**ARO1 (Pentafunctional AROM polypeptide), Candida albicans**

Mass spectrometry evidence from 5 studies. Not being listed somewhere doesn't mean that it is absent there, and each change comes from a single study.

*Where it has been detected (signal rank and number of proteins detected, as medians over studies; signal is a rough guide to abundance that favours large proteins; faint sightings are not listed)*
cultured cells; #300 of 3600 (3 studies, 230 to 740)
bone marrow-derived macrophages (Mus musculus with Candida albicans); #1200 of 9300 (1 study)

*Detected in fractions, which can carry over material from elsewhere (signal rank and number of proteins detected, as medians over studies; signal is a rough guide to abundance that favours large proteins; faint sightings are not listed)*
cultured cells, mitochondria; #260 of 2000 (1 study)

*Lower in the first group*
Spider medium vs YNB minimal medium — Candida albicans SC5314 cells — 1.8× (n=4)